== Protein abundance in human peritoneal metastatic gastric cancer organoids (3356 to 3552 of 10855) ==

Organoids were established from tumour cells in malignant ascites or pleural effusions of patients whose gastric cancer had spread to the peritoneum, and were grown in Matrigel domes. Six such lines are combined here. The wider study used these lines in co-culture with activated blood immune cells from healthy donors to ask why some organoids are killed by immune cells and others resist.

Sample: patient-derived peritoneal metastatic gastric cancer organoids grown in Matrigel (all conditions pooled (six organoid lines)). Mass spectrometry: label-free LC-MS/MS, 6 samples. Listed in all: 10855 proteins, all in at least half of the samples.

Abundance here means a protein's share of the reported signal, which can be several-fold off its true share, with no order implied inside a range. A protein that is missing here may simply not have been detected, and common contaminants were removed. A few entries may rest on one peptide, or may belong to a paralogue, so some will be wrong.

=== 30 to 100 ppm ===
gene	protein
AAR2	Protein AAR2 homolog
AASDHPPT	L-aminoadipate-semialdehyde dehydrogenase-phosphopantetheinyl transferase
ABCG2	Broad substrate specificity ATP-binding cassette transporter ABCG2
ABR	Active breakpoint cluster region-related protein
ADNP	Activity-dependent neuroprotector homeobox protein
ALDH6A1	Methylmalonate-semialdehyde/malonate-semialdehyde dehydrogenase [acylating], mitochondrial
ALG13	UDP-N-acetylglucosamine transferase subunit ALG13
ALG8	Dolichyl pyrophosphate Glc1Man9GlcNAc2 alpha-1,3-glucosyltransferase
ALG9	Alpha-1,2-mannosyltransferase ALG9
ANAPC2	Anaphase-promoting complex subunit 2
ANKFY1	Rabankyrin-5
AQP5	Aquaporin-5
ARFGAP2	ADP-ribosylation factor GTPase-activating protein 2
ARFGEF1	Brefeldin A-inhibited guanine nucleotide-exchange protein 1
ARHGAP6	Rho GTPase-activating protein 6
ARMT1	Damage-control phosphatase ARMT1
ATG12	Ubiquitin-like protein ATG12
B4GALT3	Beta-1,4-galactosyltransferase 3
BAP18	
BCAP29	B-cell receptor-associated protein 29
CASP6	Caspase-6
CD81	CD81 antigen
CDC123	Translation initiation factor eIF2 assembly protein
CDC27	Cell division cycle protein 27 homolog
CDK5	Cyclin-dependent kinase 5
CHMP4A	Charged multivesicular body protein 4a
CNKSR2	Connector enhancer of kinase suppressor of ras 2
COG5	Conserved oligomeric Golgi complex subunit 5
COMMD2	COMM domain-containing protein 2
COX15	Heme A synthase COX15
CRK	Adapter molecule crk
CRYL1	Lambda-crystallin homolog
CUX1	
CWF19L1	CWF19-like protein 1
CYB561D2	Transmembrane reductase CYB561D2
CYBC1	Cytochrome b-245 chaperone 1
CYP4F12	Cytochrome P450 4F12
CYTH2	Cytohesin-2
DCAF7	DDB1- and CUL4-associated factor 7
DDI2	Protein DDI1 homolog 2
DERA	Deoxyribose-phosphate aldolase
DHX38	Pre-mRNA-splicing factor ATP-dependent RNA helicase PRP16
DNAAF5	Dynein axonemal assembly factor 5
DNAJC13	DnaJ homolog subfamily C member 13
DNASE2	Deoxyribonuclease-2-alpha
DNTTIP1	Deoxynucleotidyltransferase terminal-interacting protein 1
EBAG9	Receptor-binding cancer antigen expressed on SiSo cells
EEFSEC	Selenocysteine-specific elongation factor
EHBP1L1	EH domain-binding protein 1-like protein 1
ELP1	Elongator complex protein 1
EXOC1	Exocyst complex component 1
EXOC2	Exocyst complex component 2
EXOSC1	Exosome complex component CSL4
FA2H	Fatty acid 2-hydroxylase
FAM3A	Protein FAM3A
FAM91A1	Protein FAM91A1
FARS2	Phenylalanine--tRNA ligase, mitochondrial
FBLIM1	Filamin-binding LIM protein 1
FNBP1L	Formin-binding protein 1-like
FPGT	Fucose-1-phosphate guanylyltransferase
G6PC3	Glucose-6-phosphatase 3
GAN	Gigaxonin
GHDC	GH3 domain-containing protein
GIGYF2	GRB10-interacting GYF protein 2
GLRX5	Glutaredoxin-related protein 5, mitochondrial
GMPR2	GMP reductase 2
GOLGA7	Golgin subfamily A member 7
GTF2B	Transcription initiation factor IIB
GTF3C2	General transcription factor 3C polypeptide 2
HDAC2	Histone deacetylase 2
HDHD2	Haloacid dehalogenase-like hydrolase domain-containing protein 2
HEATR3	HEAT repeat-containing protein 3
HELZ2	3'-5' exoribonuclease HELZ2
HERC4	Probable E3 ubiquitin-protein ligase HERC4
ICAM1	Intercellular adhesion molecule 1
IKBIP	Inhibitor of nuclear factor kappa-B kinase-interacting protein
IMP3	U3 small nucleolar ribonucleoprotein protein IMP3
INPP1	Inositol polyphosphate 1-phosphatase
INPP4B	Inositol polyphosphate 4-phosphatase type II
IRF2BP2	Interferon regulatory factor 2-binding protein 2
IRF3	Interferon regulatory factor 3
ISY1	Pre-mRNA-splicing factor ISY1 homolog
JMJD6	Bifunctional arginine demethylase and lysyl-hydroxylase JMJD6
KALRN	Kalirin
KLC4	Kinesin light chain 4
LARP4B	La-related protein 4B
LPAR2	Lysophosphatidic acid receptor 2
MBP	Myelin basic protein
METTL14	N(6)-adenosine-methyltransferase non-catalytic subunit METTL14
MFF	Mitochondrial fission factor
MGME1	Mitochondrial genome maintenance exonuclease 1
MOB1A/MOB1B	MOB kinase activator 1A
MTA3	Metastasis-associated protein MTA3
MTFMT	Methionyl-tRNA formyltransferase, mitochondrial
NAA25	N-alpha-acetyltransferase 25, NatB auxiliary subunit
NBAS	NBAS subunit of NRZ tethering complex
NDUFAF7	Protein arginine methyltransferase NDUFAF7, mitochondrial
NMRAL1	NmrA-like family domain-containing protein 1
NOP14	Nucleolar protein 14
NOP9	Nucleolar protein 9
NPNT	Nephronectin
NUBPL	Iron-sulfur cluster transfer protein NUBPL
NUFIP2	FMR1-interacting protein NUFIP2
OARD1	ADP-ribose glycohydrolase OARD1
OAS2	2'-5'-oligoadenylate synthase 2
P3H1	Prolyl 3-hydroxylase 1
PAPSS2	Bifunctional 3'-phosphoadenosine 5'-phosphosulfate synthase 2
PARD6B	Partitioning defective 6 homolog beta
PARP12	Protein mono-ADP-ribosyltransferase PARP12
PARS2	Probable proline--tRNA ligase, mitochondrial
PARVA	Alpha-parvin
PAXX	Protein PAXX
PBK	Lymphokine-activated killer T-cell-originated protein kinase
PDCL3	Phosducin-like protein 3
PDP1	[Pyruvate dehydrogenase [acetyl-transferring]]-phosphatase 1, mitochondrial
PEX16	Peroxisomal membrane protein PEX16
PNKP	Bifunctional polynucleotide phosphatase/kinase
POLR1E	DNA-directed RNA polymerase I subunit RPA49
PPP6R3	Serine/threonine-protein phosphatase 6 regulatory subunit 3
PRG4	Proteoglycan 4
PRKAG1	5'-AMP-activated protein kinase subunit gamma-1
PRKCA	Protein kinase C alpha type
PRR15	Proline-rich protein 15
PSEN1	Presenilin-1
PTPN2	Tyrosine-protein phosphatase non-receptor type 2
PUS7L	Pseudouridylate synthase PUS7L
PVR	Poliovirus receptor
PYCR3	Pyrroline-5-carboxylate reductase 3
QTRT1	Queuine tRNA-ribosyltransferase catalytic subunit 1
RABL6	Rab-like protein 6
RALGPS2	Ras-specific guanine nucleotide-releasing factor RalGPS2
RANBP3	Ran-binding protein 3
RBM34	RNA-binding protein 34
RELCH	RAB11-binding protein RELCH
RESF1	Retroelement silencing factor 1
RNF168	E3 ubiquitin-protein ligase RNF168
RPAP3	RNA polymerase II-associated protein 3
SCYL1	N-terminal kinase-like protein
SELENOS	Selenoprotein S
SLC12A4	Solute carrier family 12 member 4
SLC25A25	Mitochondrial adenyl nucleotide antiporter SLC25A25
SLC35A4	
SLC35F6	Solute carrier family 35 member F6
SLC52A2	Solute carrier family 52, riboflavin transporter, member 2
SMARCA4	SWI/SNF-related matrix-associated actin-dependent regulator of chromatin subfamily A member 4
SMARCC1	SWI/SNF complex subunit SMARCC1
SMDT1	Essential MCU regulator, mitochondrial
SMG1	Serine/threonine-protein kinase SMG1
SMN1	Survival motor neuron protein
SMPD4	Sphingomyelin phosphodiesterase 4
SNRNP27	U4/U6.U5 small nuclear ribonucleoprotein 27 kDa protein
SRP19	Signal recognition particle 19 kDa protein
STX8	Syntaxin-8
SUN2	SUN domain-containing protein 2
SUZ12	Polycomb protein SUZ12
SYMPK	Symplekin
TBC1D7	TBC1 domain family member 7
TEX10	Testis-expressed protein 10
THNSL1	Threonine synthase-like 1
TKFC	Triokinase/FMN cyclase
TMEM167B	Protein kish-B
TMEM192	Transmembrane protein 192
TMUB1	Transmembrane and ubiquitin-like domain-containing protein 1
TNRC18	Trinucleotide repeat-containing gene 18 protein
TOM1	Target of Myb1 membrane trafficking protein
TOR1B	Torsin-1B
TOR3A	Torsin-3A
TPPP	Tubulin polymerization-promoting protein
TRAPPC2L	Trafficking protein particle complex subunit 2-like protein
TRNT1	CCA tRNA nucleotidyltransferase 1, mitochondrial
TSNAX	Translin-associated protein X
TUBGCP2	Gamma-tubulin complex component 2
TVP23B	Golgi apparatus membrane protein TVP23 homolog B
TXLNG	Gamma-taxilin
TYMP	Thymidine phosphorylase
UBE2G2	Ubiquitin-conjugating enzyme E2 G2
UNC13B	Protein unc-13 homolog B
UNG	Uracil-DNA glycosylase
UROD	Uroporphyrinogen decarboxylase
USP8	Ubiquitin carboxyl-terminal hydrolase 8
UXS1	UDP-glucuronic acid decarboxylase 1
VMA21	Vacuolar ATPase assembly integral membrane protein VMA21
VPS45	Vacuolar protein sorting-associated protein 45
WDR33	pre-mRNA 3' end processing protein WDR33
WFS1	Wolframin
WIPF2	WAS/WASL-interacting protein family member 2
XAB2	Pre-mRNA-splicing factor SYF1
XPNPEP3	Xaa-Pro aminopeptidase 3
YIPF6	Protein YIPF6
YTHDC1	YTH domain-containing protein 1
YY1	Transcriptional repressor protein YY1
ZC2HC1A	Zinc finger C2HC domain-containing protein 1A
ZC3H18	Zinc finger CCCH domain-containing protein 18
ZNF366	Zinc finger protein 366
ZNF706	Zinc finger protein 706
ZNF92	Zinc finger protein 92
ZW10	Centromere/kinetochore protein zw10 homolog